Mus musculus Prcc, Papillary Renal Cell carcinoma (Translocation-associated) [Q9EQC8]

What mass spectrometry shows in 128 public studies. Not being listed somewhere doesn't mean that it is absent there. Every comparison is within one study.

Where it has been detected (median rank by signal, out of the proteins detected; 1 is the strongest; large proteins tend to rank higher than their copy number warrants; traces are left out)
T cells — #1600 of 6100 (1 study)
lung tumor-derived cells — #950 of 1800 (1 study)
embryonic cerebral cortex — #1900 of 6200 (2 studies, 1000 to 2800)
Hepa 1-6 cells — #1800 of 4500 (1 study)
induced regulatory T cells — #1700 of 3800 (1 study)
B cells — #2300 of 6800 (2 studies, 1800 to 2800)
microglia — #2300 of 6300 (3 studies, 2100 to 3100)
lymph node T cells — #2500 of 7000 (1 study)
naive CD8+ T cells — #1900 of 4300 (1 study)
primary neurons — #2800 of 9200 (1 study)
marginal zone B cells — #2300 of 4900 (1 study)
splenic marginal zone B cells — #2300 of 4900 (1 study)
CGR8 cells — #2600 of 6000 (1 study)
somites — #2900 of 7500 (1 study)
bone marrow inflammatory monocytes — #2800 of 6700 (1 study)
posterior presomitic mesoderm — #2900 of 7400 (1 study)
cerebellum — #2800 of 6700 (2 studies, 2300 to 3300)
spinal cord stem cell cultures — #2400 of 4900 (1 study)
CD4+ T cells — #2900 of 7100 (6 studies, 1600 to 4300)
pancreatic cancer cells — #3000 of 7100 (1 study)
skeletal muscle — #2100 of 3700 (1 study)
skin fibroblasts — #2600 of 5400 (1 study)
CD8+ T cells — #2900 of 6800 (7 studies, 2100 to 3900)
hepatoma cells — #3300 of 8600 (1 study)
LLC cells — #2700 of 5500 (1 study)
retina — #2500 of 4500 (3 studies, 2300 to 2900)
pancreatic epithelial cells — #2700 of 5400 (1 study)
Th17 cells — #2900 of 6000 (1 study)
spleen T cells — #2200 of 3300 (1 study)
anterior presomitic mesoderm — #3200 of 7500 (1 study)
LM3 cells — #2800 of 5800 (1 study)
heart — #2900 of 5700 (4 studies, 790 to 4800)
mIMCD-3 cells — #2600 of 4700 (1 study)
spleen — #3400 of 7900 (4 studies, 2700 to 5300)
quadriceps muscle — #2500 of 4000 (1 study)
Ba/F3 cells — #2900 of 5300 (2 studies, 2500 to 3200)
primary myoblasts — #3100 of 6000 (1 study)
mast cells — #3300 of 6600 (1 study)
blood progenitor cells — #3700 of 8300 (1 study)
embryonic stem cells — #2900 of 5100 (10 studies, middle half 2300 to 3400)
spinal cord neural stem cells — #3000 of 5400 (1 study)
spleen B cells — #3100 of 5900 (2 studies, 2900 to 3300)
glomerulus — #3200 of 6300 (1 study)
kidney medullary cells — #2700 of 4200 (1 study)
gastruloids — #2900 of 5000 (1 study)
olfactory bulb — #3000 of 5200 (2 studies, 2500 to 3500)
cultured microglia — #3500 of 7000 (1 study)
small intestine — #3000 of 5200 (1 study)
liver sinusoidal endothelial cells — #3400 of 6500 (1 study)
lung — #4000 of 8400 (3 studies, 2900 to 4900)
preMegE bone marrow progenitors — #2800 of 4200 (1 study)
neural progenitor cells — #3500 of 6300 (1 study)
Th2 cells — #3700 of 7200 (2 studies, 3500 to 3900)
head — #3300 of 5800 (1 study)
liver — #3600 of 6600 (7 studies, 2000 to 4900)
activated B cells — #4000 of 7800 (2 studies, 3300 to 4700)
B16 cells — #3500 of 5600 (1 study)
pluripotent stem cells — #3900 of 7000 (1 study)
hematopoietic progenitor cells — #3800 of 6600 (1 study)
preCFU-E bone marrow progenitors — #3100 of 4400 (1 study)
hippocampus — #4000 of 7500 (2 studies)
AML cells — #3500 of 5600 (1 study)
embryo — #3600 of 5700 (1 study)
cytotoxic T cells — #3700 of 6000 (1 study)
pancreatic islets — #4000 of 7000 (2 studies, 3400 to 4700)
retinal progenitor cells — #3300 of 4700 (1 study)
BV-2 cells — #4100 of 7100 (2 studies, 4000 to 4100)
cortical neurons — #4300 of 7700 (2 studies, 4200 to 4400)
neocortex — #3600 of 5100 (1 study)
hypothalamus — #3900 of 6000 (1 study)
embryonic fibroblasts — #4300 of 6800 (5 studies, 400 to 6000)
forebrain — #4500 of 7600 (1 study)
cerebral cortex — #4900 of 8600 (1 study)
pancreas — #4700 of 7900 (1 study)
kidney tubules — #4300 of 6600 (1 study)
brain — #4700 of 7800 (5 studies, 3700 to 5700)
C2C12 cells — #4500 of 7200 (1 study)
ML-1 cells — #4500 of 7000 (1 study)
hepatocytes — #4500 of 7100 (2 studies, 4300 to 4800)
bone marrow-derived macrophages — #4600 of 7100 (2 studies, 3700 to 5400)
kidney — #4900 of 8200 (3 studies, 3800 to 5300)
testis — #4600 of 7200 (3 studies, 3600 to 5400)
IMG microglial cells — #4900 of 8100 (1 study)
thymus — #4900 of 8000 (1 study)
thalamus — #5200 of 8800 (1 study)
peritoneal macrophages — #4700 of 6800 (1 study)
hippocampal neurons — #5100 of 8000 (1 study)
stomach — #5300 of 8000 (2 studies, 5200 to 5300)

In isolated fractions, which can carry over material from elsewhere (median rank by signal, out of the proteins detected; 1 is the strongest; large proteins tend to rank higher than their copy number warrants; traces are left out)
Engelbreth-Holm-Swarm sarcoma, extracellular matrix — #490 of 1600 (1 study)
embryonic stem cells, nucleus — #1000 of 6700 (1 study)
brain microvessels, microvascular fragments — #1300 of 9100 (1 study)
embryonic stem cells, chromatin — #1500 of 7900 (1 study)
kidney, nuclear extract — #1500 of 7200 (1 study)
liver, nuclear extract — #1800 of 6500 (1 study)

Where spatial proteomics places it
nucleus — liver

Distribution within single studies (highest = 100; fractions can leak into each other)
microglia 100, BV-2 cells 20, cultured microglia 10
cerebellum 100, olfactory bulb 85, frontal cortex 67, hippocampus 65, down to septum 48

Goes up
intestinal epithelial cells isolated from the colon of mice; wild-type Citrobacter rodentium infection vs uninfected: 1.5× (n=2)

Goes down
primary B cells from mouse lymph nodes, activated in culture; LPS + IL-4 stimulation vs naive: 2.4× (n=3)
CD19+ B cells sorted from lymph nodes of adult C57BL/6 mice; LPS and IL-4 (24 h) vs naive: 1.6× (n=3)
B cells purified from lymph nodes of adult C57BL/6 mice; anti-IgM (40 h) vs naive: 1.8× (n=3)
B cells purified from lymph nodes of adult C57BL/6 mice; anti-IgM + anti-CD40 (40 h) vs naive: 1.8× (n=3)
B cells purified from lymph nodes of adult C57BL/6 mice; anti-IgM + anti-CD40 + IL-4 (40 h) vs naive: 1.5× (n=3)
primary CD4+ T cells from mice transduced with an empty vector; CD3/CD28 activation for 48 h vs non-stimulated, empty vector: 1.7× (n=4)
CD8+ T cells from wild-type mice; CD3/CD28 stimulation for 48 h vs not stimulated, Foxk1 knockout: 1.9× (n=4)
primary cortical neurons cultured from E16.5 C57BL/6 mouse embryos; NMDA-induced chemical LTD vs untreated: 1.6× (n=4)
kidney of C57BL/6J mice; 4 weeks vs 1 week of age: 2.2× (n=10)
Lin-negative leukemia stem cells sorted from spleens of leukemic mice; Slc6a6 (TauT) knockout vs wild type: 1.8× (n=5)
cultured primary mouse mast cells; IgE, IL-4 and IL-33 vs untreated: 1.7× (n=4)
proximal colon of mice; treated vs untreated: 1.6× (n=8)

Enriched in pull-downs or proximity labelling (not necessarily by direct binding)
anti-HA pull-downs from mouse B3 pre-B cells; HA-IKZF1 wild-type pull-down vs control cells pull-down: quantified only in IKZF1 wild type (n=3)

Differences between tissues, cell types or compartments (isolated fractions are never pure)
Mus musculus nuclear extract; lung vs liver, ZT7: 1.9× lower (n=3)

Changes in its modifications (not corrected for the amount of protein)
S157 phosphorylation (Q9EQC8): mouse Ba/F3 pro-B cells expressing JAK2; JAK2 V617F vs wild-type JAK2, both untreated: 3.8× lower (n=4)
S157 phosphorylation (Q9EQC8): mouse Ba/F3 pro-B cells expressing JAK2; EPO vs untreated, wild-type JAK2: 2.4× lower (n=4)
S157 phosphorylation (Q9EQC8): mouse Ba/F3 pro-B cells expressing JAK2 V617F; MEK inhibitor vs DMSO: quantified only in MEK inhibitor (n=4)
S157 phosphorylation (Q9EQC8): mouse Ba/F3 pro-B cells expressing JAK2 V617F; Ybx1 shRNA knockdown vs non-targeting shRNA: 1.5× higher (n=4)
S157 phosphorylation (Q9EQC8): mouse Ba/F3 cells expressing FLT3-ITD with the insertion in the juxtamembrane domain; quizartinib (24 h) vs untreated: 1.9× higher (n=4)